== FBLN2 (Fibulin 2) in Canis lupus ==

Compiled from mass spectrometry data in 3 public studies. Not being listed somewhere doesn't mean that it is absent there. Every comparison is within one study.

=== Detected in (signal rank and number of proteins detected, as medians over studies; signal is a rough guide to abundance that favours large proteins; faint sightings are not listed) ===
mammary tumor [no. 300 of 2000 (1 study)]
cerebrospinal fluid [no. 220 of 1000 (1 study)]

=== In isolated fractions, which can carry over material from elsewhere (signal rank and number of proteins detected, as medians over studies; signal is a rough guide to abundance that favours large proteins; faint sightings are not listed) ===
cerebrospinal fluid, extracellular vesicles [no. 28 of 1300 (1 study)]
cerebrospinal fluid, SEC fraction 4 [no. 33 of 1100 (1 study)]
cerebrospinal fluid, SEC fraction 5 [no. 56 of 1200 (1 study)]
adipose-derived mesenchymal stem cells, culture medium [no. 52 of 770 (1 study)]
cerebrospinal fluid, depleted of abundant proteins [no. 200 of 1100 (1 study)]

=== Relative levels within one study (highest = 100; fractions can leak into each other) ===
fractions of cerebrospinal fluid: SEC fraction 4 100, extracellular vesicles 81, SEC fraction 5 44, depleted of abundant proteins 7, down to whole 6

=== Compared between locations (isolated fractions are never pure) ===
SEC fraction 3 (EV-enriched) vs intact CSF — pooled cerebrospinal fluid from dogs — 16× higher (n=3)